SPBP4H10.12, UPF0303 protein P4H10.12 in Schizosaccharomyces pombe

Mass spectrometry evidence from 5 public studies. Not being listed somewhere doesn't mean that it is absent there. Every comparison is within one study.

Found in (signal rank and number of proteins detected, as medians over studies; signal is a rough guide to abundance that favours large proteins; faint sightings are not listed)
cultured cells — no. 1200 of 2400 (3 studies, 810 to 1700)

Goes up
Schizosaccharomyces pombe whole-cell lysates; phosphate-free medium for 8 h vs before starvation: 1.8×
Schizosaccharomyces pombe whole-cell lysates; phosphate-free medium for 12 h vs before starvation: 2.1×
Schizosaccharomyces pombe whole-cell lysates; phosphate-free medium for 24 h vs before starvation: 2.8×
culture medium of Schizosaccharomyces pombe cells grown in defined synthetic medium for 12 h; phosphate starvation for 12 h vs phosphate-replete medium: 5.8× (n=3)